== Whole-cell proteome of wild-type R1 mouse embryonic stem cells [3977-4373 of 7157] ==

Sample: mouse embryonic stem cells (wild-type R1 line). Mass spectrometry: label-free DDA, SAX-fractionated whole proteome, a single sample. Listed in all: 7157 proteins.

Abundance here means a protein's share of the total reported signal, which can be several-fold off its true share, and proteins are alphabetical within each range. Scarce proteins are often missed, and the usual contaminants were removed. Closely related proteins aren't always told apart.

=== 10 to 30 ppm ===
2410002F23Rik – RIKEN cDNA 2410002F23 gene
Abcb6 – ATP-binding cassette sub-family B member 6
Abhd12 – Lysophosphatidylserine lipase ABHD12
Abitram – Protein Abitram
Abl2 – Tyrosine-protein kinase ABL2
Acadvl – Very long-chain specific acyl-CoA dehydrogenase, mitochondrial
Actr6 – Actin-related protein 6
Adat2 – tRNA-specific adenosine deaminase 2
Aga – N(4)-(beta-N-acetylglucosaminyl)-L-asparaginase
Akap9 – A kinase anchor protein 9
Akirin2 – Akirin-2
Alas1 – 5-aminolevulinate synthase, non-specific, mitochondrial
Alg1 – Chitobiosyldiphosphodolichol beta-mannosyltransferase
Alg5 – Dolichyl-phosphate beta-glucosyltransferase
Als2 – Alsin
Ambra1 – Activating molecule in BECN1-regulated autophagy protein 1
Anapc10 – Anaphase-promoting complex subunit 10
Angel2 – Protein angel homolog 2
Ano6 – Anoctamin-6
Ap4e1 – AP-4 complex subunit epsilon-1
Aplp2 – Amyloid beta precursor like protein 2
Appbp2 – Amyloid protein-binding protein 2
Arhgap19 – Rho GTPase-activating protein 19
Armh3 – Armadillo-like helical domain-containing protein 3
Arxes2/Arxes1 – Adipocyte-related X-chromosome expressed sequence 2
Aspm – Abnormal spindle-like microcephaly-associated protein homolog
Atad5 – ATPase family AAA domain-containing protein 5
Atg2b – Autophagy-related protein 2 homolog B
Atxn3 – Ataxin-3
B3gnt7 – UDP-GlcNAc:betaGal beta-1,3-N-acetylglucosaminyltransferase 7
Babam1 – BRISC and BRCA1-A complex member 1
Bap1 – Ubiquitin carboxyl-terminal hydrolase BAP1
Bard1 – BRCA1-associated RING domain protein 1
Blvra – Biliverdin reductase A
Bphl – Serine hydrolase BPHL
Bpnt2 – Golgi-resident adenosine 3',5'-bisphosphate 3'-phosphatase
Brap – BRCA1-associated protein
Brd8 – Bromodomain-containing protein 8
Bri3bp – BRI3-binding protein
Bud13 – BUD13 homolog
Ca13 – Carbonic anhydrase 13
Camsap1 – Calmodulin-regulated spectrin-associated protein 1
Cbll1 – E3 ubiquitin-protein ligase Hakai
Ccdc120 – Coiled-coil domain-containing protein 120
Ccdc43 – Coiled-coil domain-containing protein 43
Ccdc97 – Coiled-coil domain-containing protein 97
Ccnl1 – Cyclin-L1
Ccnt2 – Cyclin-T2
Cd63 – CD63 antigen
Cdan1 – Codanin-1
Cdc26 – Anaphase-promoting complex subunit CDC26
Cdca2 – Cell division cycle-associated protein 2
Cdca3 – Cell division cycle-associated protein 3
Cdk13 – Cyclin-dependent kinase 13
Cep41 – Centrosomal protein of 41 kDa
Cep57 – Centrosomal protein of 57 kDa
Cep85 – Centrosomal protein of 85 kDa
Cers2 – Ceramide synthase 2
Chd9 – Chromodomain-helicase-DNA-binding protein 9
Chmp1a – Charged multivesicular body protein 1a
Clp1 – Polyribonucleotide 5'-hydroxyl-kinase Clp1
Clybl – Citramalyl-CoA lyase, mitochondrial
Cmc2 – COX assembly mitochondrial protein 2 homolog
Cnnm2 – Metal transporter CNNM2
Commd5 – COMM domain-containing protein 5
Coq5 – 2-methoxy-6-polyprenyl-1,4-benzoquinol methylase, mitochondrial
Coq6 – Ubiquinone biosynthesis monooxygenase COQ6, mitochondrial
Cox11 – Cytochrome c oxidase assembly protein COX11, mitochondrial
Cpped1 – Serine/threonine-protein phosphatase CPPED1
Creld1 – Protein disulfide isomerase Creld1
Crtap – Cartilage-associated protein
Cry1 – Cryptochrome-1
Csad – Cysteine sulfinic acid decarboxylase
Csnk1e – Casein kinase I isoform epsilon
Ctu1 – Cytoplasmic tRNA 2-thiolation protein 1
Cyp20a1 – Cytochrome P450 20A1
Cyria – CYFIP-related Rac1 interactor A
D1Pas1 – Putative ATP-dependent RNA helicase Pl10
Dapk3 – Death-associated protein kinase 3
Dclk2 – Serine/threonine-protein kinase DCLK2
Dcp2 – m7GpppN-mRNA hydrolase
Dctd – Deoxycytidylate deaminase
Dctn5 – Dynactin subunit 5
Dctn6 – Dynactin subunit 6
Dda1 – DET1- and DDB1-associated protein 1
Ddx59 – Probable ATP-dependent RNA helicase DDX59
Dennd10 – DENN domain-containing protein 10
Dennd6a – Protein DENND6A
Depdc7 – DEP domain-containing protein 7
Dgcr8 – Microprocessor complex subunit DGCR8
Dhdh – Trans-1,2-dihydrobenzene-1,2-diol dehydrogenase
Dhx35 – Probable ATP-dependent RNA helicase DHX35
Dnajc3 – DnaJ homolog subfamily C member 3
Dnttip1 – Deoxynucleotidyltransferase terminal-interacting protein 1
Dock11 – Dedicator of cytokinesis protein 11
Dolpp1 – Dolichyldiphosphatase 1
Dpcd – Protein DPCD
Dph6 – Diphthine--ammonia ligase
Dtnb – Dystrobrevin beta
Dus1l – tRNA-dihydrouridine(16/17) synthase [NAD(P)(+)]-like
Dusp3 – Dual specificity protein phosphatase 3
Dzip3 – E3 ubiquitin-protein ligase DZIP3
Eci2 – Enoyl-CoA delta isomerase 2
Ecsit – Evolutionarily conserved signaling intermediate in Toll pathway, mitochondrial
Edrf1 – Erythroid differentiation-related factor 1
Eef2k – Eukaryotic elongation factor 2 kinase
Efcab3 – EF-hand calcium binding domain 3
Eif2ak2 – Interferon-induced, double-stranded RNA-activated protein kinase
Eif2s3y – Eukaryotic translation initiation factor 2 subunit 3, Y-linked
Eif4g3 – Eukaryotic translation initiation factor 4 gamma 3
Elmo2 – Engulfment and cell motility protein 2
Elovl1 – Very long chain fatty acid elongase 1
Elovl5 – Very long chain fatty acid elongase 5
Elp5 – Elongator complex protein 5
Elp6 – Elongator complex protein 6
Emc4 – ER membrane protein complex subunit 4
Ephx1 – Epoxide hydrolase 1
Epn1 – Epsin-1
Erf – ETS domain-containing transcription factor ERF
Erg28 – Ergosterol biosynthetic protein 28 homolog
Ess2 – Splicing factor ESS-2 homolog
Exoc5 – Exocyst complex component 5
Fam32a – Protein FAM32A
Fanca – Fanconi anemia group A protein homolog
Fhod1 – FH1/FH2 domain-containing protein 1
Fndc3a – Fibronectin type-III domain-containing protein 3A
Foxp1 – Forkhead box protein P1
Foxp4 – Forkhead box protein P4
Fuom – Fucose mutarotase
Fxyd6 – FXYD domain-containing ion transport regulator 6
Gabarapl2 – Gamma-aminobutyric acid receptor-associated protein-like 2
Gabpb2 – GA-binding protein subunit beta-2
Galnt1 – Polypeptide N-acetylgalactosaminyltransferase 1
Gcc2 – GRIP and coiled-coil domain-containing protein 2
Gemin7 – Gem-associated protein 7
Ghitm – Growth hormone-inducible transmembrane protein
Gigyf1 – GRB10-interacting GYF protein 1
Gk – Glycerol kinase
Gm45871 – Predicted gene 45871
Gmfg – Glia maturation factor gamma
Gmnn – Geminin
Gmpr – GMP reductase 1
Gosr1 – Golgi SNAP receptor complex member 1
Gpatch1 – G patch domain-containing protein 1
Gpatch8 – G patch domain-containing protein 8
Gpx7 – Glutathione peroxidase 7
Gstm2 – Glutathione S-transferase Mu 2
H2bc1 – Histone H2B type 1-A
H6pd – GDH/6PGL endoplasmic bifunctional protein
Hars2 – Histidine--tRNA ligase, mitochondrial
Hectd3 – E3 ubiquitin-protein ligase HECTD3
Hira – Protein HIRA
Hmgn5 – High mobility group nucleosome-binding domain-containing protein 5
Hmgxb4 – High mobility group protein 2-like 1
Hpcal1 – Hippocalcin-like protein 1
Hscb – Iron-sulfur cluster co-chaperone protein HscB
Ina – Alpha-internexin
Iscu – Iron-sulfur cluster assembly enzyme ISCU
Jade3 – Protein Jade-3
Kgd4 – Alpha-ketoglutarate dehydrogenase component 4
Kif14 – Kinesin-like protein KIF14
Kif18b – Kinesin-like protein KIF18B
Kifc1 – Kinesin-like protein KIFC1
Kin – DNA/RNA-binding protein KIN17
Klc3 – Kinesin light chain 3
Klhl22 – Kelch-like protein 22
Kmt2d – Histone-lysine N-methyltransferase 2D
Knl1 – Outer kinetochore KNL1 complex subunit KNL1
Kras – GTPase KRas
Lmtk2 – Serine/threonine-protein kinase LMTK2
LOC72520 – LOC72520 protein
Lrch2 – Leucine-rich repeat and calponin homology domain-containing protein 2
Lrrc57 – Leucine-rich repeat-containing protein 57
Mad2l1bp – MAD2L1-binding protein
Man1b1 – Endoplasmic reticulum mannosyl-oligosaccharide 1,2-alpha-mannosidase
Man2b1 – Lysosomal alpha-mannosidase
Man2c1 – Alpha-mannosidase 2C1
Map9 – Microtubule-associated protein 9
Mcf2l – Guanine nucleotide exchange factor DBS
mCG_120563 – High mobility group protein HMG-I/HMG-Y
Mcph1 – Microcephalin
Mcts2 – Malignant T-cell-amplified sequence 2
Med10 – Mediator of RNA polymerase II transcription subunit 10
Med12 – Mediator of RNA polymerase II transcription subunit 12
Med14 – Mediator of RNA polymerase II transcription subunit 14
Med21 – Mediator of RNA polymerase II transcription subunit 21
Med24 – Mediator of RNA polymerase II transcription subunit 24
Med28 – Mediator of RNA polymerase II transcription subunit 28
Med8 – Mediator of RNA polymerase II transcription subunit 8
Med9 – Mediator of RNA polymerase II transcription subunit 9
Mettl14 – N(6)-adenosine-methyltransferase non-catalytic subunit METTL14
Mfge8 – Lactadherin
Mindy1 – Ubiquitin carboxyl-terminal hydrolase MINDY-1
Mis18bp1 – Mis18-binding protein 1
Mpnd – MPN domain-containing protein
Mrpl20 – Large ribosomal subunit protein bL20m
Mrpl27 – Large ribosomal subunit protein bL27m
Mrpl30 – Large ribosomal subunit protein uL30m
Mrpl35 – Large ribosomal subunit protein bL35m
Mrps14 – Small ribosomal subunit protein uS14m
Mrps15 – Small ribosomal subunit protein uS15m
Mrps18c – Small ribosomal subunit protein bS18m
Mrps28 – Small ribosomal subunit protein bS1m
Mtcl1 – Microtubule cross-linking factor 1
Mtif2 – Translation initiation factor IF-2, mitochondrial
Mtnd4 – NADH-ubiquinone oxidoreductase chain 4
Mto1 – 5-taurinomethyluridine-[tRNA] synthase subunit MTO1, mitochondrial
Mtrr – Methionine synthase reductase
Mvb12a – Multivesicular body subunit 12A
Mvk – Mevalonate kinase
Myh14 – Myosin-14
Myof – Myoferlin
Nanog – Homeobox protein NANOG
Naprt – Nicotinate phosphoribosyltransferase
Ndrg1 – Protein NDRG1
Ndufa3 – NADH dehydrogenase [ubiquinone] 1 alpha subcomplex subunit 3
Ndufb1 – NADH dehydrogenase [ubiquinone] 1 beta subcomplex subunit 1
Ndufs6 – NADH dehydrogenase [ubiquinone] iron-sulfur protein 6, mitochondrial
Nenf – Neudesin
Nfkb1 – Nuclear factor NF-kappa-B p105 subunit
Nfkb2 – Nuclear factor NF-kappa-B p100 subunit
Nfya – Nuclear transcription factor Y subunit alpha
Nme4 – Nucleoside diphosphate kinase, mitochondrial
Noa1 – Nitric oxide-associated protein 1
Nopchap1 – NOP protein chaperone 1
Nr2c2ap – Nuclear receptor 2C2-associated protein
Nrm – Nurim
Nsmce2 – E3 SUMO-protein ligase NSE2
Ntpcr – Cancer-related nucleoside-triphosphatase homolog
Nubpl – Iron-sulfur cluster transfer protein NUBPL
Nudt14 – Uridine diphosphate glucose pyrophosphatase NUDT14
Nudt3 – Diphosphoinositol polyphosphate phosphohydrolase 1
Pan2 – PAN2-PAN3 deadenylation complex catalytic subunit Pan2
Pank2 – Pantothenate kinase 2, mitochondrial
Pank4 – 4'-phosphopantetheine phosphatase
Papolg – Poly(A) polymerase gamma
Pard3 – Partitioning defective 3 homolog
Pcbp3 – Poly(rC)-binding protein 3
Pdzd11 – PDZ domain-containing protein 11
Phf14 – PHD finger protein 14
Phf23 – PHD finger protein 23
Phkb – Phosphorylase b kinase regulatory subunit beta
Phyh – Phytanoyl-CoA dioxygenase, peroxisomal
Pi4kb – Phosphatidylinositol 4-kinase beta
Pik3r2 – Phosphatidylinositol 3-kinase regulatory subunit beta
Plekha5 – Pleckstrin homology domain containing, family A member 5
Pmf1 – Polyamine-modulated factor 1
Pole3 – DNA polymerase epsilon subunit 3
Polr3c – DNA-directed RNA polymerase III subunit RPC3
Polr3f – DNA-directed RNA polymerase III subunit RPC6
Polr3h – DNA-directed RNA polymerase III subunit RPC8
Pop4 – Ribonuclease P protein subunit p29
Pot1 – Protection of telomeres protein 1
Ppt1 – Palmitoyl-protein thioesterase 1
Prcc – Papillary Renal Cell carcinoma (Translocation-associated)
Prkacb – cAMP-dependent protein kinase catalytic subunit beta
Prkrip1 – PRKR-interacting protein 1
Prorp – Mitochondrial ribonuclease P catalytic subunit
Prpf40b – Pre-mRNA-processing factor 40 homolog B
Prps2 – Ribose-phosphate pyrophosphokinase 2
Psmc3ip – Homologous-pairing protein 2 homolog
Pstk – L-seryl-tRNA(Sec) kinase
Ptgfrn – Prostaglandin F2 receptor negative regulator
Pus7l – Pseudouridylate synthase PUS7L
Q6PIU9 – Uncharacterized protein FLJ45252 homolog
Qsox2 – Sulfhydryl oxidase 2
Rabepk – Rab9 effector protein with kelch motifs
Rabif – Guanine nucleotide exchange factor MSS4
Rad17 – Cell cycle checkpoint protein RAD17
Ralgps2 – Ras-specific guanine nucleotide-releasing factor RalGPS2
Ranbp10 – Ran-binding protein 10
Rangrf – Ran guanine nucleotide release factor
Rap1a – Ras-related protein Rap-1A
Rbl1 – Retinoblastoma-like protein 1
Rbm33 – RNA-binding protein 33
Rbm4 – RNA-binding protein 4
Rbm45 – RNA-binding protein 45
Rbms1 – RNA-binding motif, single-stranded-interacting protein 1
Rbx1 – E3 ubiquitin-protein ligase RBX1
Rc3h1 – Roquin-1
Rcbtb1 – RCC1 and BTB domain-containing protein 1
Rmi1 – RecQ-mediated genome instability protein 1
Rnf138 – E3 ubiquitin-protein ligase RNF138
Rnf181 – E3 ubiquitin-protein ligase RNF181
Rnf214 – RING finger protein 214
Rnpc3 – RNA-binding region-containing protein 3
Rpap2 – Putative RNA polymerase II subunit B1 CTD phosphatase Rpap2
Rpp14 – Ribonuclease P protein subunit p14
Rragb – Ras-related GTP-binding protein B
Rras – Ras-related protein R-Ras
Rspry1 – RING finger and SPRY domain-containing protein 1
Rsrp1 – Arginine/serine-rich protein 1
Rtn1 – Reticulon-1
S100a6 – Protein S100-A6
Scfd2 – Sec1 family domain-containing protein 2
Scyl1 – N-terminal kinase-like protein
Sde2 – Splicing regulator SDE2
Sdf2 – Stromal cell-derived factor 2
Sec61g – Protein transport protein Sec61 subunit gamma
Secisbp2 – Selenocysteine insertion sequence-binding protein 2
Sesn2 – Sestrin-2
Sestd1 – SEC14 domain and spectrin repeat-containing protein 1
Setd2 – Histone-lysine N-methyltransferase SETD2
Sfxn3 – Sideroflexin-3
Sgf29 – SAGA-associated factor 29
Sh3bgrl2 – SH3 domain-binding glutamic acid-rich-like protein 2
Sik3 – Serine/threonine-protein kinase SIK3
Sil1 – Nucleotide exchange factor SIL1
Sin3b – Paired amphipathic helix protein Sin3b
Sipa1l2 – Signal-induced proliferation-associated 1-like protein 2
Ska1 – SKA complex subunit 1
Slc12a2 – Solute carrier family 12 member 2
Slc12a4 – Solute carrier family 12 member 4
Slc1a4 – Neutral amino acid transporter A
Slc25a12 – Electrogenic aspartate/glutamate antiporter SLC25A12, mitochondrial
Slc25a40 – Mitochondrial glutathione transporter SLC25A40
Slc39a10 – Zinc transporter ZIP10
Slc7a5 – Large neutral amino acids transporter small subunit 1
Smpd2 – Sphingomyelin phosphodiesterase 2
Snrnp27 – U4/U6.U5 small nuclear ribonucleoprotein 27 kDa protein
Spag5 – Sperm-associated antigen 5
Spag9 – C-Jun-amino-terminal kinase-interacting protein 4
Spast – Spastin
Spint1 – Kunitz-type protease inhibitor 1
Srek1 – Splicing regulatory glutamine/lysine-rich protein 1
Strada – STE20-related kinase adapter protein alpha
Suds3 – Sin3 histone deacetylase corepressor complex component SDS3
Supt7l – STAGA complex 65 subunit gamma
Surf2 – Surfeit locus protein 2
Syce1 – Synaptonemal complex central element protein 1
Syne2 – Nesprin-2
Synrg – Synergin gamma
Tab1 – TGF-beta-activated kinase 1 and MAP3K7-binding protein 1
Tacc2 – Transforming, acidic coiled-coil containing protein 2
Tada3 – Transcriptional adapter 3
Tbcel – Tubulin-specific chaperone cofactor E-like protein
Tbk1 – Serine/threonine-protein kinase TBK1
Tcaf2 – TRPM8 channel-associated factor 2
Tdrp – Testis development-related protein
Tep1 – Telomerase protein component 1
Thnsl1 – Threonine synthase-like 1
Timmdc1 – Complex I assembly factor TIMMDC1, mitochondrial
Tipin – TIMELESS-interacting protein
Tmem254 – Transmembrane protein 254
Tmx1 – Thioredoxin-related transmembrane protein 1
Top3a – DNA topoisomerase 3-alpha
Tor1aip1 – Torsin-1A-interacting protein 1
Tor2a – Torsin-2A
Tp53 – Cellular tumor antigen p53
Tradd – Tumor necrosis factor receptor type 1-associated DEATH domain protein
Traf7 – E3 ubiquitin-protein ligase TRAF7
Trappc1 – Trafficking protein particle complex subunit 1
Trappc2l – Trafficking protein particle complex subunit 2-like protein
Trim13 – E3 ubiquitin-protein ligase TRIM13
Trip4 – Activating signal cointegrator 1
Trir – Telomerase RNA component interacting RNase
Trmt13 – tRNA:m(4)X modification enzyme TRM13 homolog
Ttc3 – E3 ubiquitin-protein ligase TTC3
Ttc9c – Tetratricopeptide repeat protein 9C
Ubac1 – Ubiquitin-associated domain-containing protein 1
Ubac2 – Ubiquitin-associated domain-containing protein 2
Ube2r2 – Ubiquitin-conjugating enzyme E2 R2
Ubxn4 – UBX domain-containing protein 4
Uhrf2 – E3 ubiquitin-protein ligase UHRF2
Usp16 – Ubiquitin carboxyl-terminal hydrolase 16
Utp14b – U3 small nucleolar RNA-associated protein 14 homolog B
Utp23 – rRNA-processing protein UTP23 homolog
Vamp3 – Vesicle-associated membrane protein 3
Vamp7 – Vesicle-associated membrane protein 7
Vars2 – Valine--tRNA ligase, mitochondrial
Vps13a – Intermembrane lipid transfer protein VPS13A
Vps18 – Vacuolar protein sorting-associated protein 18 homolog
Vps33a – Vacuolar protein sorting-associated protein 33A
Vps45 – Vacuolar protein sorting-associated protein 45
Vrk3 – Serine/threonine-protein kinase VRK3
Vwa5a – von Willebrand factor A domain-containing protein 5A
Xpnpep3 – Xaa-Pro aminopeptidase 3
Xxylt1 – Xyloside xylosyltransferase 1
Ythdc1 – YTH domain-containing protein 1
Zc3hav1l – Zinc finger CCCH-type antiviral protein 1-like
Zcchc7 – Zinc finger CCHC domain-containing protein 7
Zfand6 – AN1-type zinc finger protein 6
Zfp217 – Zinc finger protein 217
Zfp82 – Zinc finger protein 82
Zfp936 – Zinc finger protein 936
Zfp982 – Uncharacterized protein
Zfp989 – Zinc finger protein 989
Zfpl1 – Zinc finger protein-like 1
Znf219 – Zinc finger protein 219
Znf280c – Zinc finger protein 280C
Znf346 – Zinc finger protein 346
Znf451 – E3 SUMO-protein ligase ZNF451
Znf518b – Zinc finger protein 518B
Znf593 – Zinc finger protein 593
Znf655 – Zinc finger protein 655
Zyg11b – Protein zyg-11 homolog B
Zzef1 – Zinc finger ZZ-type and EF-hand domain-containing protein 1